EIF4H, RRM domain-containing protein in Cavia porcellus [A0A286XKU5]

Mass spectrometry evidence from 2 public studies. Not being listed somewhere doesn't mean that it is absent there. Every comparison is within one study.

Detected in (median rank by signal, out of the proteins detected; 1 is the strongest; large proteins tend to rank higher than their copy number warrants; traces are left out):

* retina	rank 980 of 6600 (1 study)
* choroid	rank 1700 of 6700 (1 study)
* sclera	rank 1900 of 6100 (1 study)

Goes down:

* left ventricle free wall of guinea pig hearts | aortic constriction plus isoproterenol heart failure vs sham control | 1.4× (n=4)